Title: ydbM – Putative acyl-CoA dehydrogenase YdbM, Bacillus subtilis

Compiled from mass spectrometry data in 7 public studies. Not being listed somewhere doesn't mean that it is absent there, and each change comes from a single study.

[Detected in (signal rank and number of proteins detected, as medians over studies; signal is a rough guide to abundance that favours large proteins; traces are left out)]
- pellicle biofilm; rank 450 of 2500 (1 study)
- spores and germinating cells; rank 780 of 1500 (1 study)
- spores; rank 1000 of 1800 (1 study)
- cultured cells; rank 1100 of 1700 (3 studies, 700 to 1200)

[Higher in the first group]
- 3% ethanol (60 min) vs untreated — Bacillus subtilis PY79 wild-type cells — 1.6x (n=3)
- 30 min at 54 °C vs before heat shock, wild type — Bacillus subtilis cultures grown in LB medium at 37 °C — 2.3x (n=3)
- 60 min at 54 °C vs before heat shock, wild type — Bacillus subtilis cultures grown in LB medium at 37 °C — 1.8x (n=3)
- transition phase vs late exponential phase, wild type — Bacillus subtilis 168 cells grown in LB — 2.1x (n=4)

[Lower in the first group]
- 75 g/L surfactin (10 min) vs untreated — Bacillus subtilis strain 168 (KM0) cells grown in mineral salt medium — 1.8x (n=3)